Title: Streptomyces coelicolor dao (D-amino-acid oxidase)

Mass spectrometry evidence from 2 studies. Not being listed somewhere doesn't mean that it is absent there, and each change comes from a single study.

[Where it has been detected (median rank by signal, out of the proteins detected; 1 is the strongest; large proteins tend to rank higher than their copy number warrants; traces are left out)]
  cultured cells — no. 870 of 2000 (1 study)

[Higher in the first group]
  strain 2H1A vs wild type [Streptomyces coelicolor colonies grown on SFM agar]: 2× (n=3)
  strain 2H1I vs wild type [Streptomyces coelicolor colonies grown on SFM agar]: 4.1× (n=3)
  strain 8H1B vs wild type [Streptomyces coelicolor colonies grown on SFM agar]: 2.3× (n=3)
  strain 9H1A vs wild type [Streptomyces coelicolor colonies grown on SFM agar]: 4.9× (n=3)
  strain 9H1B vs wild type [Streptomyces coelicolor colonies grown on SFM agar]: 2.3× (n=3)